**Claspin (Claspin), Drosophila melanogaster [Q8IRB5]**

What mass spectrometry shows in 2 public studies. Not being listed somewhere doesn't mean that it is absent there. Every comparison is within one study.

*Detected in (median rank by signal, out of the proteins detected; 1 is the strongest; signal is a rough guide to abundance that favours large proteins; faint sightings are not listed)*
  preblastoderm embryo extract — #1400 of 2500 (1 study)
  S2R+ cells — #2800 of 4300 (1 study)

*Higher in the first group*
  Fl(2)d knockdown vs lacZ control knockdown [Drosophila S2R+ cells]: 1.5× (n=4)